== Lratd2 LRAT domain containing 1, Mus musculus ==

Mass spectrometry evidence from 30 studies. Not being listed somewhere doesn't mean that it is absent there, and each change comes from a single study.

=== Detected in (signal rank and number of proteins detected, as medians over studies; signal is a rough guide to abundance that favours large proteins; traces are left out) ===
• kidney tubules | #2400 of 6100 (2 studies, 2200 to 2700)
• kidney | #2900 of 6800 (5 studies, 1900 to 3800)
• alveolar type 2 cells | #2500 of 3700 (1 study)
• iKras PDAC cells | #3000 of 5100 (1 study)
• pancreas | #3700 of 7900 (1 study)
• colon | #3800 of 7500 (1 study)
• lung | #4000 of 7400 (6 studies, 2900 to 5800)
• large intestine | #3900 of 7300 (1 study)
• proximal colon | #3600 of 5900 (1 study)
• small intestine epithelium | #3200 of 4900 (1 study)
• distal colon | #3700 of 6000 (1 study)
• liver | #4000 of 6900 (6 studies, 2200 to 5300)
• pancreatic cancer cells | #4000 of 7100 (1 study)
• stomach | #4200 of 7400 (2 studies, 4100 to 4300)
• ileum | #3900 of 6100 (1 study)
• lung fibroblasts | #4300 of 7100 (1 study)
• podocytes | #4400 of 7400 (1 study)
• forebrain | #4800 of 7600 (1 study)
• intestinal epithelial cells | #4800 of 7300 (1 study)
• brain | #5900 of 11000 (1 study)
• IMG microglial cells | #5200 of 8300 (1 study)
• glomeruli | #6400 of 9700 (1 study)

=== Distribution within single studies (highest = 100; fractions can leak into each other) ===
• kidney 100, liver 39, brain 33

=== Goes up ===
• kidney of C57BL/6J mice; 4 weeks vs 1 week of age: 1.6-fold (n=10)

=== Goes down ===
• livers of adult female mice after 24 h fasting; hepatocyte Tsc1 knockout with RagA GTP vs wild type: 1.4-fold (n=4)
• cultured primary mouse mast cells; IL-4 vs untreated: 1.5-fold (n=4)

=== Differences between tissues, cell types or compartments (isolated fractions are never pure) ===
• Mus musculus; kidney vs brain: 3-fold higher (n=2)
• Mus musculus nuclear extract; kidney vs liver, ZT4: 2.2-fold higher (n=3)
• Mus musculus nuclear extract; kidney vs liver, ZT7: 2.7-fold higher (n=3)
• Mus musculus nuclear extract; lung vs liver, ZT7: 3.2-fold higher (n=3)

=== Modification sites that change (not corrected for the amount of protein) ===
• S177 phosphorylation (D3YXJ5): quiescent primary lung fibroblasts from mice, grown to confluence in culture; 32 °C vs 37 °C, both in 350 mOsm/l medium: 1.7-fold lower (n=2)
• S291 phosphorylation (D3YXJ5): quiescent primary lung fibroblasts from mice, grown to confluence in culture; 32 °C vs 37 °C, both in 350 mOsm/l medium: 1.4-fold higher (n=2)